Title: LOC100780377 oligopeptidase A in Glycine max

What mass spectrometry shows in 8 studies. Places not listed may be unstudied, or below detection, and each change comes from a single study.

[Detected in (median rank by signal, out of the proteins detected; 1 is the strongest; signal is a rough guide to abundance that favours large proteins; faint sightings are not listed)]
- root	rank 180 of 5500 (1 study)
- radicle	rank 190 of 3100 (1 study)
- alternative protein food	rank 440 of 4300 (1 study)
- leaf	rank 610 of 1800 (4 studies, 350 to 1200)
- leaf (Glycine max with Tetranychus urticae)	rank 460 of 840 (1 study)
- seed	rank 1600 of 3500 (1 study)